**Staphylococcus aureus Response regulator transcription factor (SAOUHSC_01314) [Q2FYW0]**

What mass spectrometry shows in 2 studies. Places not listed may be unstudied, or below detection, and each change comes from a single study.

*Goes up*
• Staphylococcus aureus USA300 JE2 strains grown in Mueller-Hinton broth; monensin-resistant mutant 2 vs susceptible parent strain: 1.4-fold (n=2)
• Staphylococcus aureus USA300 JE2 strains grown in Mueller-Hinton broth; monensin-resistant mutant 3 vs susceptible parent strain: 1.5-fold (n=2)
• Staphylococcus aureus USA300 JE2 strains grown in Mueller-Hinton broth; monensin-resistant mutant 4 vs susceptible parent strain: 1.4-fold (n=2)
• Staphylococcus aureus NCTC 8325 cultures in stationary growth phase; 3.13 µM I16 vs DMSO, stationary phase: 9.2-fold (n=3)